Title: Glycine max LOC100805786, Transketolase

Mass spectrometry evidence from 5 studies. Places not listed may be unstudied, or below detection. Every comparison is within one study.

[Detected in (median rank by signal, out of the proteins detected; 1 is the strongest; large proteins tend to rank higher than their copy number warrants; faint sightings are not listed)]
leaf — #170 of 1800 (4 studies, 21 to 280)
leaf (Glycine max with Tetranychus urticae) — #120 of 840 (1 study)
root — #390 of 5500 (1 study)

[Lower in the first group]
Tetranychus urticae infestation (21 days) vs not infested — leaves of soybean plants (Glycine max) — 1.9-fold (n=3)